cob2 Cytochrome b, Vitis vinifera [B6VJT7]

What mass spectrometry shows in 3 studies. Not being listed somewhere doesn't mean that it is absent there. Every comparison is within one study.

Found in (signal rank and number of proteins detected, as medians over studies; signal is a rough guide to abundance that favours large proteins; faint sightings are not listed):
* young leaf  rank 700 of 2400 (1 study)
* young leaf (Vitis vinifera with Grapevine red blotch virus)  rank 720 of 2400 (1 study)
* berry skin  rank 600 of 1000 (1 study)
* berry mesocarp  rank 710 of 1400 (1 study)
* berry skin (Vitis vinifera with Vitis berlandieri with Vitis riparia)  rank 620 of 1000 (1 study)
* leaf  rank 1300 of 2900 (1 study)
* leaf (Vitis vinifera with Grapevine red blotch virus)  rank 1400 of 3000 (1 study)
* leaf petiole (Vitis vinifera with Grapevine red blotch virus)  rank 2100 of 4000 (1 study)
* leaf petiole  rank 2200 of 3900 (1 study)

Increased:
* post-veraison vs pre-veraison, in berry mesocarp of Niagara Rosada grapevine: 1.7× (n=3)